## Streptomyces albus SSHG_02988 Bifunctional deaminase-reductase domain-containing protein

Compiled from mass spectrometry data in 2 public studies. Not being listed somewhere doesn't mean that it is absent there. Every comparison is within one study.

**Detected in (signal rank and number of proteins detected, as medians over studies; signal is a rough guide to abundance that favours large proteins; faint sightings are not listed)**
  cultured cells | no. 870 of 2200 (1 study)

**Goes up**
  Streptomyces albus cultures grown in test tubes for 1 day; 1 copy of CYP119 vs control strain without CYP119: quantified only in 1 copy (n=6)
  Streptomyces albus cultures grown in test tubes for 1 day; 3 copies of CYP119 vs control strain without CYP119: quantified only in 3 copies (n=6)